Title: Proteome of Escherichia coli K-12 MG1655 cells infected with the T5-like phage Bas33, with and without daunorubicin (rows 1–474 of 2371)

Cultures of an E. coli K-12 MG1655 strain lacking restriction-modification systems were infected with Bas33 (HildyBeyeler), a T5-like Tequintavirus that injects its genome in two steps. Infections were run with or without 5 µM daunorubicin, a DNA-intercalating anthracycline that blocks these phages after the first-step transfer and causes abortive infection. Cells were harvested during infection and whole-cell lysates analysed, so the list combines host proteins with phage proteins from both conditions.

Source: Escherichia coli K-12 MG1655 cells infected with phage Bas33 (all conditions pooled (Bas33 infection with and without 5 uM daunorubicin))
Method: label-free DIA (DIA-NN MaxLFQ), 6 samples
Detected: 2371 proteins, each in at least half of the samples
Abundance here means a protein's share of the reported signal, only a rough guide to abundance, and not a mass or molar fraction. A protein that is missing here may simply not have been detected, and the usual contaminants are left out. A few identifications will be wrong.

gene_name	protein	amount (ppm)
ompC	Outer membrane porin C	13000
dps	DNA protection during starvation protein	13000
tufA/tufB	Elongation factor Tu 1	11000
ompA	Outer membrane protein A	9500
rplF	Large ribosomal subunit protein uL6	8400
gadA/gadB	Glutamate decarboxylase alpha	8300
gapA	Glyceraldehyde-3-phosphate dehydrogenase A	8200
aceA	Isocitrate lyase	8200
tnaA	Tryptophanase	8100
rplJ	Large ribosomal subunit protein uL10	7900
rplA	Large ribosomal subunit protein uL1	7400
rpsJ	Small ribosomal subunit protein uS10	7300
ahpC	Alkyl hydroperoxide reductase C	7300
rpsA	Small ribosomal subunit protein bS1	7100
rpsO	Small ribosomal subunit protein uS15	6900
groEL	Chaperonin GroEL	6800
rpsE	Small ribosomal subunit protein uS5	6800
rplE	Large ribosomal subunit protein uL5	6700
rpsG	Small ribosomal subunit protein uS7	6500
rplI	Large ribosomal subunit protein bL9	6400
rpsQ	Small ribosomal subunit protein uS17	6300
rpsD	Small ribosomal subunit protein uS4	6200
rpsI	Small ribosomal subunit protein uS9	6100
rpsM	Small ribosomal subunit protein uS13	5600
sodB	Superoxide dismutase [Fe]	5600
rplC	Large ribosomal subunit protein uL3	5600
rpsK	Small ribosomal subunit protein uS11	5600
rplD	Large ribosomal subunit protein uL4	5500
rpsS	Small ribosomal subunit protein uS19	5500
rplM	Large ribosomal subunit protein uL13	5300
slp	Outer membrane protein Slp	5300
groES	Co-chaperonin GroES	5300
rpmB	Large ribosomal subunit protein bL28	5300
rplV	Large ribosomal subunit protein uL22	5200
eno	Enolase	5200
rpsT	Small ribosomal subunit protein bS20	5200
tsf	Elongation factor Ts	5200
rplK	Large ribosomal subunit protein uL11	5200
pgk	Phosphoglycerate kinase	5100
rpsP	Small ribosomal subunit protein bS16	5100
yjbJ	UPF0337 protein YjbJ	5000
rplL	Large ribosomal subunit protein bL12	5000
gadB	Glutamate decarboxylase beta	5000
rplX	Large ribosomal subunit protein uL24	5000
rplN	Large ribosomal subunit protein uL14	5000
dnaK	Chaperone protein DnaK	4900
rpmD	Large ribosomal subunit protein uL30	4900
rplQ	Large ribosomal subunit protein bL17	4900
rplR	Large ribosomal subunit protein uL18	4900
rplS	Large ribosomal subunit protein bL19	4900
osmY	Osmotically-inducible protein Y	4700
rpsB	Small ribosomal subunit protein uS2	4700
acpP	Acyl carrier protein	4700
kbp	Potassium binding protein Kbp	4600
rplB	Large ribosomal subunit protein uL2	4600
fusA	Elongation factor G	4500
ygiW	Protein YgiW	4400
bas33_0040	DNA binding protein	4400
rpsU	Small ribosomal subunit protein bS21	4300
bfr	Bacterioferritin	4300
hchA	Protein/nucleic acid deglycase 1	4300
rplO	Large ribosomal subunit protein uL15	4200
rpsL	Small ribosomal subunit protein uS12	4200
osmE	Osmotically-inducible putative lipoprotein OsmE	4200
rpmC	Large ribosomal subunit protein uL29	4200
pflB	Formate acetyltransferase 1	4100
rpsF	Small ribosomal subunit protein bS6	4100
rpsC	Small ribosomal subunit protein uS3	4000
wrbA	NAD(P)H dehydrogenase (quinone)	4000
rpmG	Large ribosomal subunit protein bL33	3900
grcA	Autonomous glycyl radical cofactor	3900
hdeB	Acid stress chaperone HdeB	3800
rpoA	DNA-directed RNA polymerase subunit alpha	3700
rpsH	Small ribosomal subunit protein uS8	3700
aceB	Malate synthase A	3600
hupA	DNA-binding protein HU-alpha	3500
ompW	Outer membrane protein W	3500
aceE	Pyruvate dehydrogenase E1 component	3500
bas33_0180	A2 protein	3400
fbaA	Fructose-bisphosphate aldolase class 2	3400
mdh	Malate dehydrogenase	3400
osmC	Peroxiredoxin OsmC	3400
rpmE	Large ribosomal subunit protein bL31	3300
bas33_0179	Uncharacterized protein	3300
rpsR	Small ribosomal subunit protein bS18	3200
gpmA	2,3-bisphosphoglycerate-dependent phosphoglycerate mutase	3100
bas33_0032	Single-stranded DNA binding protein	3100
crr	PTS system glucose-specific EIIA component	3100
hns	DNA-binding protein H-NS	2800
rplP	Large ribosomal subunit protein uL16	2800
rplY	Large ribosomal subunit protein bL25	2700
cspC	Cold shock-like protein CspC	2700
oppA	Periplasmic oligopeptide-binding protein OppA	2700
cspE	Cold shock-like protein CspE	2600
slyB	Outer membrane lipoprotein SlyB	2600
cspA	Cold shock protein CspA	2600
atpA	ATP synthase subunit alpha	2600
fabI	Enoyl-[acyl-carrier-protein] reductase [NADH] FabI	2600
tig	Trigger factor	2600
ridA	2-iminobutanoate/2-iminopropanoate deaminase	2500
gatZ	D-tagatose-1,6-bisphosphate aldolase subunit GatZ	2500
bas33_0177	Uncharacterized protein	2500
gatY	D-tagatose-1,6-bisphosphate aldolase subunit GatY	2500
elaB	Protein ElaB	2500
yqjD	Uncharacterized protein YqjD	2400
rpmA	Large ribosomal subunit protein bL27	2300
icd	Isocitrate dehydrogenase [NADP]	2300
gadC	Glutamate/gamma-aminobutyrate antiporter	2300
ppa	Inorganic pyrophosphatase	2300
fucU	L-fucose mutarotase	2200
grxB	Glutaredoxin 2	2200
rplW	Large ribosomal subunit protein uL23	2200
fabB	3-oxoacyl-[acyl-carrier-protein] synthase 1	2200
deoD	Purine nucleoside phosphorylase DeoD-type	2200
hdeA	Acid stress chaperone HdeA	2200
ptsH	Phosphocarrier protein HPr	2200
rpsN	Small ribosomal subunit protein uS14	2200
talA	Transaldolase A	2200
lpp	Major outer membrane lipoprotein Lpp	2100
tpiA	Triosephosphate isomerase	2100
rplU	Large ribosomal subunit protein bL21	2000
frr	Ribosome-recycling factor	1900
talB	Transaldolase B	1900
bas33_0007	Major capsid protein	1900
hupB	DNA-binding protein HU-beta	1900
tpx	Thiol peroxidase	1900
atpD	ATP synthase subunit beta	1900
rpmH	Large ribosomal subunit protein bL34	1900
gltA	Citrate synthase	1900
clpB	Chaperone protein ClpB	1800
fbaB	Fructose-bisphosphate aldolase class 1	1800
ackA	Acetate kinase	1800
pykF	Pyruvate kinase I	1700
aceF	Dihydrolipoyllysine-residue acetyltransferase component of pyruvate dehydrogenase complex	1700
fabG	3-oxoacyl-[acyl-carrier-protein] reductase FabG	1700
gatB	PTS system galactitol-specific EIIB component	1700
ispG	4-hydroxy-3-methylbut-2-en-1-yl diphosphate synthase (flavodoxin)	1700
sodA	Superoxide dismutase [Mn]	1700
udp	Uridine phosphorylase	1600
rpmF	Large ribosomal subunit protein bL32	1600
asnS	Asparagine--tRNA ligase	1600
bas33_0184	Phage protein	1600
ihfA	Integration host factor subunit alpha	1600
slyD	FKBP-type peptidyl-prolyl cis-trans isomerase SlyD	1600
adhE	Bifunctional aldehyde-alcohol dehydrogenase AdhE	1600
ycaC	Probable hydrolase YcaC	1600
ihfB	Integration host factor subunit beta	1600
uspF	Universal stress protein F	1600
ompF	Outer membrane porin F	1600
ompX	Outer membrane protein X	1600
yfcZ	UPF0381 protein YfcZ	1500
lpdA	Dihydrolipoyl dehydrogenase	1500
purA	Adenylosuccinate synthetase	1500
gnd	6-phosphogluconate dehydrogenase, decarboxylating	1500
ppiB	Peptidyl-prolyl cis-trans isomerase B	1500
bas33_0075	Tail fiber protein	1400
sucB	Dihydrolipoyllysine-residue succinyltransferase component of 2-oxoglutarate dehydrogenase complex	1400
skp	Chaperone protein Skp	1400
accB	Biotin carboxyl carrier protein of acetyl-CoA carboxylase	1400
rpmJ	Large ribosomal subunit protein bL36A	1400
cysK	Cysteine synthase A	1400
bas33_0046	D3 protein	1300
glyA	Serine hydroxymethyltransferase	1300
deoB	Phosphopentomutase	1300
fabA	3-hydroxydecanoyl-[acyl-carrier-protein] dehydratase	1300
grpE	Protein GrpE	1300
infB	Translation initiation factor IF-2	1300
pgi	Glucose-6-phosphate isomerase	1300
acnA	Aconitate hydratase A	1300
rpoB	DNA-directed RNA polymerase subunit beta	1300
deaD	ATP-dependent RNA helicase DeaD	1300
bas33_0182	A1 protein	1300
epmB	L-lysine 2,3-aminomutase	1200
efp	Elongation factor P	1200
gatD	Galactitol 1-phosphate 5-dehydrogenase	1200
thrS	Threonine--tRNA ligase	1200
adk	Adenylate kinase	1200
putA	Bifunctional protein PutA	1200
katG	Catalase-peroxidase	1200
msyB	Acidic protein MsyB	1200
aldB	Aldehyde dehydrogenase B	1200
pnp	Polyribonucleotide nucleotidyltransferase	1200
infC	Translation initiation factor IF-3	1200
yahK	Aldehyde reductase YahK	1200
bas33_0074	Phage protein	1200
dkgA	Methylglyoxal reductase DkgA	1200
tolC	Outer membrane protein TolC	1200
gatA	PTS system galactitol-specific EIIA component	1200
rplT	Large ribosomal subunit protein bL20	1200
sucD	Succinate--CoA ligase [ADP-forming] subunit alpha	1100
htpG	Chaperone protein HtpG	1100
trxA	Thioredoxin 1	1100
sra	Stationary-phase-induced ribosome-associated protein	1100
bas33_0071	Virion structural protein	1100
ybaY	Uncharacterized lipoprotein YbaY	1100
yajQ	Nucleotide-binding protein YajQ	1100
fis	DNA-binding protein Fis	1100
mreB	Cell shape-determining protein MreB	1100
pykA	Pyruvate kinase II	1100
menB	1,4-dihydroxy-2-naphthoyl-CoA synthase	1000
sucC	Succinate--CoA ligase [ADP-forming] subunit beta	1000
pckA	Phosphoenolpyruvate carboxykinase (ATP)	1000
rpoZ	DNA-directed RNA polymerase subunit omega	1000
aspA	Aspartate ammonia-lyase	1000
rbsB	Ribose import binding protein RbsB	1000
cydA	Cytochrome bd-I ubiquinol oxidase subunit 1	1000
uspA	Universal stress protein A	1000
arcA	Aerobic respiration control protein ArcA	1000
aldA	Lactaldehyde dehydrogenase	1000
ybjP	Uncharacterized lipoprotein YbjP	1000
pspA	Phage shock protein A	1000
typA	GTP-binding protein TypA/BipA	1000
rpoC	DNA-directed RNA polymerase subunit beta'	990
uspG	Universal stress protein UP12	990
tktB	Transketolase 2	990
ftnA	Bacterial non-heme ferritin	980
fabZ	3-hydroxyacyl-[acyl-carrier-protein] dehydratase FabZ	980
rnc	Ribonuclease 3	980
gmhA	Phosphoheptose isomerase	970
ribE	6,7-dimethyl-8-ribityllumazine synthase	960
secD	Protein translocase subunit SecD	960
katE	Catalase HPII	950
pgl	6-phosphogluconolactonase	950
grxD	Glutaredoxin 4	940
lysS	Lysine--tRNA ligase	940
pta	Phosphate acetyltransferase	940
pstS	Phosphate-binding protein PstS	940
sodC	Superoxide dismutase [Cu-Zn]	940
ydfZ	Putative selenoprotein YdfZ	930
eda	KHG/KDPG aldolase	930
bas33_0146	Thioredoxin-like fold domain-containing protein	930
nusA	Transcription termination/antitermination protein NusA	920
tktA	Transketolase 1	900
pfkA	ATP-dependent 6-phosphofructokinase isozyme 1	900
gpmI	2,3-bisphosphoglycerate-independent phosphoglycerate mutase	900
iscS	Cysteine desulfurase IscS	900
yajC	Sec translocon accessory complex subunit YajC	890
ptsI	Phosphoenolpyruvate-protein phosphotransferase	890
sdhB	Succinate dehydrogenase iron-sulfur subunit	890
prs	Ribose-phosphate pyrophosphokinase	890
aspC	Aspartate aminotransferase	890
deoC	Deoxyribose-phosphate aldolase	890
ansB	L-asparaginase 2	890
acnB	Aconitate hydratase B	880
rho	Transcription termination factor Rho	880
secB	Protein-export protein SecB	870
lysU	Lysine--tRNA ligase, heat inducible	870
ygaM	Uncharacterized protein YgaM	870
yegP	UPF0339 protein YegP	870
hyaB	Hydrogenase-1 large chain	860
pal	Peptidoglycan-associated lipoprotein	860
sdhA	Succinate dehydrogenase flavoprotein subunit	860
ssb	Single-stranded DNA-binding protein	840
hslU	ATP-dependent protease ATPase subunit HslU	840
gabT	4-aminobutyrate aminotransferase GabT	830
dppA	Dipeptide-binding protein	830
fklB	FKBP-type 22 kDa peptidyl-prolyl cis-trans isomerase	830
hldD	ADP-L-glycero-D-manno-heptose-6-epimerase	820
yjdM	Protein YjdM	810
yiiM	Protein YiiM	790
clpP	ATP-dependent Clp protease proteolytic subunit	790
pheT	Phenylalanine--tRNA ligase beta subunit	780
glsA1	Glutaminase 1	770
ettA	Energy-dependent translational throttle protein EttA	770
ybeL	Uncharacterized protein YbeL	770
glnH	Glutamine-binding periplasmic protein	770
sspA	Stringent starvation protein A	770
fabD	Malonyl CoA-acyl carrier protein transacylase	770
bas33_0025	dUTP diphosphatase	750
pyrG	CTP synthase	750
gcvH	Glycine cleavage system H protein	750
mdtE	Multidrug resistance protein MdtE	740
crp	DNA-binding transcriptional dual regulator CRP	740
nfuA	Fe/S biogenesis protein NfuA	740
cspG	Cold shock-like protein CspG	730
mtnN	5'-methylthioadenosine/S-adenosylhomocysteine nucleosidase	730
agp	Glucose-1-phosphatase	730
minD	Septum site-determining protein MinD	730
sdaA	L-serine dehydratase 1	730
dksA	RNA polymerase-binding transcription factor DksA	720
tmaR	Pole-localizer protein TmaR	720
fabF	3-oxoacyl-[acyl-carrier-protein] synthase 2	720
mtlA	PTS system mannitol-specific EIICBA component	720
guaA	GMP synthase [glutamine-hydrolyzing]	720
atpG	ATP synthase gamma chain	720
tamB	Translocation and assembly module subunit TamB	710
hisC	Histidinol-phosphate aminotransferase	710
fur	Ferric uptake regulation protein	710
glyS	Glycine--tRNA ligase beta subunit	700
bas33_0045	Uncharacterized protein	700
atpH	ATP synthase subunit delta	700
rraB	Regulator of ribonuclease activity B	690
suhB	Nus factor SuhB	680
cpxR	Transcriptional regulatory protein CpxR	680
nusG	Transcription termination/antitermination protein NusG	680
dapD	2,3,4,5-tetrahydropyridine-2,6-dicarboxylate N-succinyltransferase	680
rraA	Regulator of ribonuclease activity A	670
potD	Spermidine/putrescine-binding periplasmic protein	660
ydfG	NADP-dependent 3-hydroxy acid dehydrogenase YdfG	660
upp	Uracil phosphoribosyltransferase	660
guaB	Inosine-5'-monophosphate dehydrogenase	660
rpiA	Ribose-5-phosphate isomerase A	660
bcp	Peroxiredoxin Bcp	650
ndk	Nucleoside diphosphate kinase	650
mglB	D-galactose/methyl-galactoside binding periplasmic protein MglB	650
ygfZ	tRNA-modifying protein YgfZ	650
recA	Protein RecA	640
accD	Acetyl-coenzyme A carboxylase carboxyl transferase subunit beta	630
frdA	Fumarate reductase flavoprotein subunit	630
maoP	Macrodomain Ori protein	630
hfq	RNA-binding protein Hfq	630
cydB	Cytochrome bd-I ubiquinol oxidase subunit 2	630
pepD	Cytosol non-specific dipeptidase	620
gltX	Glutamate--tRNA ligase	620
pepN	Aminopeptidase N	620
raiA	Ribosome-associated inhibitor A	620
leuS	Leucine--tRNA ligase	610
aspS	Aspartate--tRNA ligase	610
hslV	ATP-dependent protease subunit HslV	610
fkpA	FKBP-type peptidyl-prolyl cis-trans isomerase FkpA	610
tcyJ	L-cystine-binding protein TcyJ	600
metK	S-adenosylmethionine synthase	600
poxB	Pyruvate dehydrogenase [ubiquinone]	600
dsbA	Thiol:disulfide interchange protein DsbA	600
yaeH	UPF0325 protein YaeH	600
ybgI	GTP cyclohydrolase 1 type 2 homolog	590
malE	Maltose/maltodextrin-binding periplasmic protein	590
bas33_0064	ribonucleoside-diphosphate reductase	590
yhbY	RNA-binding protein YhbY	590
yccJ	Uncharacterized protein YccJ	590
galU	UTP--glucose-1-phosphate uridylyltransferase	590
bas33_0185	DNMP-monophosphatase	580
mlaC	Intermembrane phospholipid transport system binding protein MlaC	580
luxS	S-ribosylhomocysteine lyase	580
glyQ	Glycine--tRNA ligase alpha subunit	580
accA	Acetyl-coenzyme A carboxylase carboxyl transferase subunit alpha	580
yggE	Uncharacterized protein YggE	580
iscU	Iron-sulfur cluster assembly scaffold protein IscU	570
artI	Putative ABC transporter arginine-binding protein 2	570
serS	Serine--tRNA ligase	570
speB	Agmatinase	570
fldA	Flavodoxin 1	570
atpF	ATP synthase subunit b	560
infA	Translation initiation factor IF-1	560
accC	Biotin carboxylase	560
pepB	Peptidase B	560
nrdA	Ribonucleoside-diphosphate reductase 1 subunit alpha	550
obgE	GTPase ObgE/CgtA	550
bamD	Outer membrane protein assembly factor BamD	550
ivy	Inhibitor of vertebrate lysozyme	540
mipA	MltA-interacting protein	540
pheS	Phenylalanine--tRNA ligase alpha subunit	540
ftsZ	Cell division protein FtsZ	540
gstA	Glutathione S-transferase GstA	540
gldA	Glycerol dehydrogenase	540
ybjQ	UPF0145 protein YbjQ	530
gabD	Succinate-semialdehyde dehydrogenase [NADP(+)] GabD	530
ileS	Isoleucine--tRNA ligase	530
rpoD	RNA polymerase sigma factor RpoD	530
ydgA	Protein YdgA	530
proS	Proline--tRNA ligase	530
panB	3-methyl-2-oxobutanoate hydroxymethyltransferase	530
yahO	Uncharacterized protein YahO	530
tmk	Thymidylate kinase	520
yggX	Probable Fe(2+)-trafficking protein	520
lon	Lon protease	520
greA	Transcription elongation factor GreA	520
yfiF	Uncharacterized tRNA/rRNA methyltransferase YfiF	520
hdhA	7alpha-hydroxysteroid dehydrogenase	510
ppsA	Phosphoenolpyruvate synthase	510
prfB	Peptide chain release factor RF2	510
alaS	Alanine--tRNA ligase	510
grxC	Glutaredoxin 3	500
kdsA	2-dehydro-3-deoxyphosphooctonate aldolase	500
ychF	Ribosome-binding ATPase YchF	500
add	Adenosine deaminase	500
degP	Periplasmic serine endoprotease DegP	500
ycfP	UPF0227 protein YcfP	500
ldhA	D-lactate dehydrogenase	490
yebC	Probable transcriptional regulatory protein YebC	490
glpK	Glycerol kinase	490
rbfA	30S ribosome-binding factor	490
moaB	Molybdenum cofactor biosynthesis protein B	490
manX	PTS system mannose-specific EIIAB component	480
yjbR	Uncharacterized protein YjbR	480
bas33_0153	D11 protein	480
hslO	33 kDa chaperonin	480
yghA	Uncharacterized oxidoreductase YghA	480
sseA	3-mercaptopyruvate sulfurtransferase	480
atpE	ATP synthase subunit c	480
hisS	Histidine--tRNA ligase	480
yajO	1-deoxyxylulose-5-phosphate synthase YajO	480
ndh	Type II NADH:quinone oxidoreductase	470
pfkB	ATP-dependent 6-phosphofructokinase isozyme 2	470
ompR	DNA-binding dual transcriptional regulator OmpR	470
fabH	Beta-ketoacyl-[acyl-carrier-protein] synthase III	470
yciO	Uncharacterized protein YciO	470
bas33_0166	Uncharacterized protein	460
yoaB	RutC family protein YoaB	460
trmD	tRNA (guanine-N(1)-)-methyltransferase	460
ydgH	Protein YdgH	460
secY	Protein translocase subunit SecY	460
qorA	Quinone oxidoreductase 1	460
kbl	2-amino-3-ketobutyrate coenzyme A ligase	450
speA	Biosynthetic arginine decarboxylase	450
glmS	Glutamine--fructose-6-phosphate aminotransferase [isomerizing]	450
dhaL	PEP-dependent dihydroxyacetone kinase, ADP-binding subunit DhaL	450
cnoX	Chaperedoxin	450
hflK	Modulator of FtsH protease HflK	450
gpt	Xanthine-guanine phosphoribosyltransferase	450
curA	NADPH-dependent curcumin reductase	440
pyrH	Uridylate kinase	440
yajG	Uncharacterized lipoprotein YajG	440
dnaJ	Chaperone protein DnaJ	440
yfbU	UPF0304 protein YfbU	440
nuoB	NADH-quinone oxidoreductase subunit B	430
zapB	Cell division protein ZapB	430
nadE	NH(3)-dependent NAD(+) synthetase	430
gyrA	DNA gyrase subunit A	430
bamA	Outer membrane protein assembly factor BamA	420
tdh	L-threonine 3-dehydrogenase	420
nuoC	NADH-quinone oxidoreductase subunit C/D	420
nusB	Transcription antitermination protein NusB	420
tdcF	Putative reactive intermediate deaminase TdcF	420
glpQ	Glycerophosphodiester phosphodiesterase, periplasmic	420
sucA	2-oxoglutarate dehydrogenase E1 component	420
pepQ	Xaa-Pro dipeptidase	420
garR	2-hydroxy-3-oxopropionate reductase	420
glnA	Glutamine synthetase	420
ppiD	Periplasmic chaperone PpiD	420
ybaB	Nucleoid-associated protein YbaB	420
yebV	Uncharacterized protein YebV	420
yeaG	Serine/threonine kinase YeaG	420
glnB	Nitrogen regulatory protein P-II 1	410
yibN	Uncharacterized protein YibN	410
miaB	tRNA-2-methylthio-N(6)-dimethylallyladenosine synthase	410
csrA	Carbon storage regulator	410
atpC	ATP synthase epsilon chain	410
trxB	Thioredoxin reductase	400
uspE	Universal stress protein E	400
bas33_0127	Formate acetyltransferase	400
rhlB	ATP-dependent RNA helicase RhlB	400
glpD	Aerobic glycerol-3-phosphate dehydrogenase	400
tyrS	Tyrosine--tRNA ligase	400
mukB	Chromosome partition protein MukB	390
sbmC	DNA gyrase inhibitor	390
valS	Valine--tRNA ligase	390
frdB	Fumarate reductase iron-sulfur subunit	390
ftsH	ATP-dependent zinc metalloprotease FtsH	390
gcvT	Aminomethyltransferase	390
can	Carbonic anhydrase 2	390
surA	Chaperone SurA	390
glf	UDP-galactopyranose mutase	390
elbB	Glyoxalase ElbB	390
zapG	Z-ring associated protein G	390
mscS	Small-conductance mechanosensitive channel	390
lepA	Elongation factor 4	380
ydjA	Putative NAD(P)H nitroreductase YdjA	380
yeaD	Putative glucose-6-phosphate 1-epimerase	380
ytfQ	Galactofuranose-binding protein YtfQ	380
pepA	Cytosol aminopeptidase	380
yniA	Probable ketoamine kinase YniA	380
iadA	Isoaspartyl dipeptidase	380
chrR	Quinone reductase	380
metQ	D-methionine-binding lipoprotein MetQ	380
dacA	D-alanyl-D-alanine carboxypeptidase DacA	380
pepT	Peptidase T	380
yccU	Uncharacterized protein YccU	370
acs	Acetyl-coenzyme A synthetase	370
patD	Gamma-aminobutyraldehyde dehydrogenase	370
ubiK	Ubiquinone biosynthesis accessory factor UbiK	370
yghU	Disulfide-bond oxidoreductase YghU	370
mdoG	Glucans biosynthesis protein G	370
yciI	Protein YciI	370

The most abundant proteins are classic bacterial housekeeping components: outer membrane porins OmpC and OmpA, elongation factors Tu and Ts, many ribosomal proteins, GroEL/GroES, DnaK and glycolytic enzymes such as GapA, enolase and phosphoglycerate kinase. Stress- and stationary-phase-associated proteins also rank high, including Dps, both glutamate decarboxylases, tryptophanase, isocitrate lyase and OsmY. Phage proteins such as the virion structural protein bas33_0071 appear at much lower levels. Values are each protein's share of the total measured protein signal, not absolute amounts.